## rpsN – Small ribosomal subunit protein uS14 in Bordetella pertussis

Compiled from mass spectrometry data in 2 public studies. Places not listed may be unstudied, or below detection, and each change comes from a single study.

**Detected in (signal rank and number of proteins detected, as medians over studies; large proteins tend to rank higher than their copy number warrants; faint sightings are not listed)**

* cultured cells; no. 590 of 1700 (2 studies, 540 to 640)

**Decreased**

* hfq deletion vs wild type, both in iron-depleted medium, in Bordetella pertussis Tohama I cultured in Steiner-Scholte medium: quantified only in WT iron-depleted (n=4)
* iron-depleted vs iron-replete medium, hfq mutant, in Bordetella pertussis Tohama I cultured in Steiner-Scholte medium: quantified only in hfq mutant iron-replete (n=4)